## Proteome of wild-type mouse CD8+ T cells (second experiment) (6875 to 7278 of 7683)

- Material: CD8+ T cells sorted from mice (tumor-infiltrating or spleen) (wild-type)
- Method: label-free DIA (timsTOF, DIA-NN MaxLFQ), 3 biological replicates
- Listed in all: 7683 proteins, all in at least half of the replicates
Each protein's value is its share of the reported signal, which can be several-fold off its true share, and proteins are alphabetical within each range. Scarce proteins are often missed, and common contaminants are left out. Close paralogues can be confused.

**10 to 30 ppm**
- A630001G21Rik [Q3UTB2]
- Abl2 [Q4JIM5]
- Ccn1 [P18406]
- Cd226 [Q8K4F0]
- Cdt1 [Q8R4E9]
- Clec4a [Q9QZ15]
- Cln3 [Q61124]
- Col16a1 [Q8BLX7]
- Coq8a [Q60936]
- Dapp1 [Q9QXT1]
- Dhrs11 [Q3U0B3]
- Dhx40 [Q6PE54]
- Emilin1 [Q99K41]
- Eurl [Q9D7G4]
- Fgfr1 [P16092]
- Fhip1b [Q3U2I3]
- Gca [Q8VC88]
- Gfod2 [Q9CYH5]
- Ggnbp2 [Q5SV77]
- Glb1l [Q8VC60]
- Gstm2 [P15626]
- Gtpbp10 [Q8K013]
- Hs6st1 [Q9QYK5]
- Ifi205a [Q8CGE8]
- Jmy [Q9QXM1]
- Klhl25 [Q8R2P1]
- Kmt5a [Q2YDW7]
- L3mbtl3 [Q8BLB7]
- Lag3 [Q61790]
- Lair1 [Q8BG84]
- Mcee [Q9D1I5]
- Med13 [Q5SWW4]
- Med30 [Q9CQI9]
- Mmp9 [P41245]
- Mterf4 [Q8BVN4]
- N4bp2l2 [Q8JZS6]
- Nacc2 [Q9DCM7]
- Nectin1 [Q9JKF6]
- Nuf2 [Q99P69]
- Oscp1 [Q8BHW2]
- Pam16 [Q9CQV1]
- Phf20l1 [Q8CCJ9]
- Pms2 [P54279]
- Polrmt [Q8BKF1]
- Rabepk [Q8VCH5]
- Rasgrp2 [Q9QUG9]
- Rbks [Q8R1Q9]
- Rbl1 [Q64701]
- Rbm45 [Q8BHN5]
- Rhbdf2 [Q80WQ6]
- Rnf8 [Q8VC56]
- Slc17a5 [Q8BN82]
- Slc49a4 [Q8BFQ6]
- Ssh2 [Q5SW75]
- Stx11 [Q9D3G5]
- Tgfb3 [P17125]
- Tlr4 [Q9QUK6]
- Tonsl [Q6NZL6]
- Trem6l [Q6QX36]
- Trim24 [Q64127]
- Trim34a [Q99PP6]
- Tsku [Q8CBR6]
- Tstd3 [Q9D0B5]
- Tti1 [Q91V83]
- Tyw5 [A2RSX7]
- Ugcg [O88693]
- Vmn2r102 [L7N279]
- Wdr54 [Q9R0D8]
- Zbtb14 [Q08376]
- Zer1 [Q80ZJ6]
- Zfp825 [A0A1Y7VK00]

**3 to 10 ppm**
- Abca2 [P41234]
- Abhd5 [Q9DBL9]
- Acot11 [Q8VHQ9]
- Adamtsl4 [Q80T21]
- Aebp2 [Q9Z248]
- Aif1l [Q9EQX4]
- Akna [Q80VW7]
- Alas1 [Q8VC19]
- Alkbh7 [Q9D6Z0]
- Alkbh8 [Q80Y20]
- Ankrd46 [Q8BTZ5]
- Ankrd52 [Q8BTI7]
- Aoc3 [O70423]
- Apbb1 [Q9QXJ1]
- Aplp2 [Q06335]
- Arid5b [Q8BM75]
- Arl10 [Q9QXJ4]
- Asap2 [Q7SIG6]
- Atg14 [Q8CDJ3]
- Atl1 [Q8BH66]
- Atxn1l [P0C7T6]
- B3gnt8 [Q8R3I9]
- Bend3 [Q6PAL0]
- Btg1 [P62325]
- Ca3 [P16015]
- Calhm6 [Q8C9E8]
- Ccdc186 [Q8C9S4]
- Ccdc71 [Q8VEG0]
- Ccdc71l [E9Q4T4]
- Ccdc90b [Q8C3X2]
- Ccna2 [P51943]
- Cd69 [P37217]
- Cdc37l1 [Q9CZP7]
- Cdc42ep3 [Q9CQC5]
- Cdk10 [Q3UMM4]
- Cenpb [P27790]
- Cenpe [Q6RT24]
- Cenpm [Q9CQA0]
- Cep135 [Q6P5D4]
- Cep68 [Q8C0D9]
- Chka [O54804]
- Chpt1 [Q8C025]
- Clcn4 [Q61418]
- Clec10a [P49300]
- Clec16a [Q80U30]
- Clk1 [P22518]
- Clock [O08785]
- Cmc1 [Q9CPZ8]
- Cmtr2 [Q8BWQ4]
- Cnep1r1 [Q3UJ81]
- Commd6 [Q3V4B5]
- Coq7 [P97478]
- Crebrf [Q8CDG5]
- Csnk1g2 [Q8BVP5]
- Cuedc1 [Q8R3V6]
- Cyb5d2 [Q5SSH8]
- D17h6s53e [Q9Z1R4]
- Dalrd3 [Q6PJN8]
- Dapk2 [Q8VDF3]
- Dcun1d2 [Q8BZJ7]
- Det1 [Q9D0A0]
- Diaph3 [Q9Z207]
- Dnah2 [P0C6F1]
- Dnajb9 [Q9QYI6]
- Dstyk [Q6XUX1]
- Dtx2 [Q8R3P2]
- Dusp11 [Q6NXK5]
- Dusp9 [Q7TNL7]
- Dynap [Q9D7M5]
- Dzip3 [Q7TPV2]
- Eeig2 [Q8BQS4]
- Ehhadh [Q9DBM2]
- Eif2ak3 [Q9Z2B5]
- Elavl2 [Q60899]
- Eomes [O54839]
- Epb41l5 [Q8BGS1]
- Ephb4 [P54761]
- Erf [P70459]
- Etv3 [Q8R4Z4]
- Evi5l [H3BKQ3]
- Fam151b [D3YUE4]
- Fam185a [Q7TPD2]
- Fam193a [Q8CGI1]
- Fam78a [Q8C552]
- Fancd2 [Q80V62]
- Fbxl12 [Q9EPX5]
- Fbxl18 [E9PYR1]
- Fbxl6 [Q9QXW0]
- Fbxo11 [Q7TPD1]
- Fiz1 [Q9WTJ4]
- Fmo5 [P97872]
- Foxc1 [Q61572]
- Foxj3 [Q8BUR3]
- Fpgs [P48760]
- Furin [P23188]
- Fv1 [P70213]
- Gc [P21614]
- Gemin8 [Q8BHE1]
- Gfod1 [Q3UHD2]
- Ggact [Q923B0]
- Glipr1 [Q9CWG1]
- Gmeb1 [Q9JL60]
- Gnptab [Q69ZN6]
- Gpbp1 [Q6NXH3]
- Gpc4 [P51655]
- Gpr180 [Q8BPS4]
- Grap [Q9CX99]
- Gxylt1 [Q3UHH8]
- H2-T23 [P06339]
- Habp4 [Q9JKS5]
- Hace1 [Q3U0D9]
- Hal [P35492]
- Herc3 [A6H6S0]
- Hmgxb4 [Q80Y32]
- Hyal2 [O35632]
- Ice2 [Q3UZ18]
- Ift25 [Q9D6H2]
- Ighv1-11 [A0A0A6YWI9]
- Igkv14-111 [A0A140T8P9]
- Il17ra [Q60943]
- Ing2 [Q9ESK4]
- Inpp5a [Q7TNC9]
- Irf4 [Q64287]
- Itga2b [Q9QUM0]
- Itgae [Q60677]
- Itih4 [A6X935]
- Jmjd7 [P0C872]
- Kat14 [Q8CID0]
- Katnal1 [Q8K0T4]
- Kcnk6 [Q3TBV4]
- Kctd15 [Q8K0E1]
- Kdm7a [Q3UWM4]
- Kiaa1328 [Q6NZK5]
- Kics2 [Q6P1I3]
- Kif14 [L0N7N1]
- Klhdc2 [Q4G5Y1]
- Klhl36 [Q8R124]
- Kmt2c [Q8BRH4]
- Knop1 [Q9Z2Q2]
- Kptn [Q8VCX6]
- Lama5 [Q61001]
- Ldhd [Q7TNG8]
- Lhfpl6 [Q8BM86]
- Lilrb4b [Q61450]
- Limk1 [P53668]
- Lpgat1 [Q91YX5]
- Lrrc45 [Q8CIM1]
- Ly9 [Q01965]
- Ly96 [Q9JHF9]
- Mapkap1 [Q8BKH7]
- Med8 [Q9D7W5]
- Melk [Q61846]
- Mex3a [G3UYU0]
- Mga [A2AWL7]
- Mgat4b [Q812F8]
- Mical3 [Q8CJ19]
- Mocos [Q14CH1]
- Mon1a [Q6PDG8]
- Mppe1 [Q80XL7]
- Msl3 [Q9WVG9]
- Msrb2 [Q78J03]
- Mtf2 [Q02395]
- Mtif3 [Q9CZD5]
- Mul1 [Q8VCM5]
- Myo10 [F8VQB6]
- Mysm1 [Q69Z66]
- Narf [Q9CYQ7]
- Nbeal1 [E9PYP2]
- Ndufaf6 [A2AIL4]
- Nefh [P19246]
- Neil1 [Q8K4Q6]
- Nfatc3 [P97305]
- Nipa2 [Q9JJC8]
- Nlrc4 [Q3UP24]
- Npat [Q8BMA5]
- Nptx1 [Q62443]
- Nr4a1 [P12813]
- Nrp2 [O35375]
- Nudt8 [Q9CR24]
- Obsl1 [D3YYU8]
- Olfml3 [Q8BK62]
- Papss2 [O88428]
- Pask [Q8CEE6]
- Pced1b [Q8BGX1]
- Pcgf5 [Q3UK78]
- Pdcd1 [Q02242]
- Pex12 [Q8VC48]
- Pex7 [P97865]
- Phkg2 [Q9DB30]
- Pi4k2b [Q8CBQ5]
- Pign [Q9R1S3]
- Pkp2 [Q9CQ73]
- Plat [P11214]
- Plcb1 [Q9Z1B3]
- Plcb4 [Q91UZ1]
- Plpp2 [Q9DAX2]
- Pmm1 [O35621]
- Pms1 [Q8K119]
- Podxl [Q9R0M4]
- Polr3k [Q9CQZ7]
- Pomt1 [Q8R2R1]
- Ppm1d [Q9QZ67]
- Ppp1r37 [Q8BKR5]
- Prf1 [P10820]
- Prodh [Q9WU79]
- Psd3 [Q2PFD7]
- Psen2 [Q61144]
- Ptp4a1 [Q63739]
- Ptpn14 [Q62130]
- Ptprg [Q05909]
- Ptrh1 [Q8BW00]
- Pus3 [Q9JI38]
- Pyroxd2 [Q3U4I7]
- Q8K039 (Uncharacterized protein KIAA1143 homolog)
- Q91WD4 (UPF0415 protein C7orf25 homolog)
- Qsox2 [Q3TMX7]
- Rab20 [P35295]
- Rab3a [P63011]
- Rab3ip [Q68EF0]
- Rab40c [Q8VHQ4]
- Rabl2 [E9Q9D5]
- Rad51ap1 [Q8C551]
- Rad51c [Q924H5]
- Rassf8 [Q8CJ96]
- Rbm12b1 [Q80YR9]
- Reps2 [Q80XA6]
- Rest [Q8VIG1]
- Rgp1 [Q8BHT7]
- Rgs1 [Q9JL25]
- Rhobtb3 [Q9CTN4]
- Rhof [Q8BYP3]
- Ric1 [Q69ZJ7]
- Rnaseh1 [O70338]
- Rnd3 [P61588]
- Rnf130 [Q8VEM1]
- Rtp4 [Q9ER80]
- Rwdd2b [Q99M03]
- Rybp [Q8CCI5]
- Samd4a [Q8CBY1]
- Sbf2 [E9PXF8]
- Scap [Q6GQT6]
- Sclt1 [G5E861]
- Sdc2 [P43407]
- Sdr39u1 [Q5M8N4]
- Sema4d [O09126]
- Serpina3n [Q91WP6]
- Sh3bp4 [Q921I6]
- Shq1 [Q7TMX5]
- Sigirr [Q9JLZ8]
- Sinhcaf [Q8C8M1]
- Slc25a28 [Q8R0Z5]
- Slc25a36 [Q922G0]
- Slc25a40 [Q8BGP6]
- Slc30a4 [O35149]
- Slc39a10 [Q6P5F6]
- Smtn [Q921U8]
- Smyd4 [Q8BTK5]
- Snupn [Q80W37]
- Snx10 [Q9CWT3]
- Snx11 [Q91WL6]
- Snx25 [Q3ZT31]
- Socs6 [Q9JLY0]
- Spata2l [Q8BNN1]
- Spint1 [Q9R097]
- Spred2 [Q924S7]
- St3gal2 [Q11204]
- Stard10 [Q9JMD3]
- Stard7 [Q8R1R3]
- Steap2 [Q8BWB6]
- Stk38l [Q7TSE6]
- Syde1 [Q9DBZ9]
- Tacc2 [Q9JJG0]
- Tacc3 [Q9JJ11]
- Taf9b [Q6NZA9]
- Talpid3 [E9PV87]
- Tasor2 [Q5DTT3]
- Tbx15 [O70306]
- Tex2 [Q6ZPJ0]
- Tex30 [Q3TUU5]
- Thtpa [Q8JZL3]
- Thumpd2 [Q9CZB3]
- Ticam2 [Q8BJQ4]
- Tle1 [Q62440]
- Tmco4 [Q91WU4]
- Tmem143 [Q8VD26]
- Tmem68 [Q9D850]
- Tprn [A2AI08]
- Traf3 [Q60803]
- Trem2 [Q99NH8]
- Trerf1 [Q8BXJ2]
- Trim2 [Q9ESN6]
- Trim26 [Q99PN3]
- Trim27 [Q62158]
- Trim41 [Q5NCC3]
- Trpc4ap [Q9JLV2]
- Trpm7 [Q923J1]
- Tstd2 [Q3U269]
- Txk [P42682]
- Txnip [Q8BG60]
- Ube2c [Q9D1C1]
- Ube2j2 [Q6P073]
- Ube2l6 [Q9QZU9]
- Ubn1 [Q4G0F8]
- Usp30 [Q3UN04]
- Uvssa [Q9D479]
- Vmn2r97 [K7N6Z2]
- Vps54 [Q5SPW0]
- Vsig10 [D3YX43]
- Wdr19 [Q3UGF1]
- Wdr90 [Q6ZPG2]
- Wrap73 [Q9JM98]
- Xylb [Q3TNA1]
- Xylt2 [Q9EPL0]
- Yju2b [Q9D516]
- Zbtb11 [G5E8B9]
- Zbtb7b [Q64321]
- Zc3h10 [Q8R205]
- Zc3hav1l [Q8BFR1]
- Zcchc7 [B1AX39]
- Zfand6 [Q9DCH6]
- Zfhx3 [Q61329]
- Zfp37 [P17141]
- Zfp407 [G3UVV3]
- Zkscan1 [Q8BGS3]
- Zmym3 [Q9JLM4]
- Znf146 [Q8BQN6]
- Znf263 [Q8CF60]
- Znf276 [Q8CE64]
- Znf280d [Q68FE8]
- Znf318 [Q99PP2]
- Znf451 [Q8C0P7]
- Znf609 [Q8BZ47]
- Znhit2 [Q9QY66]